# At2g41600 (Mitochondrial glycoprotein family protein), Arabidopsis thaliana

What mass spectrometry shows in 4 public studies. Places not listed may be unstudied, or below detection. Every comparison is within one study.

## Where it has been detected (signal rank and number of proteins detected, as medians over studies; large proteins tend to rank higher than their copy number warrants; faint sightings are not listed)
whole plant  rank 3300 of 10000 (1 study)
seedling  rank 2900 of 4400 (2 studies, 2400 to 3500)

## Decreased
nitrogen starvation vs control with nitrogen, in atg5 knockout, in Arabidopsis thaliana plants: quantified only in atg5 control (n=4)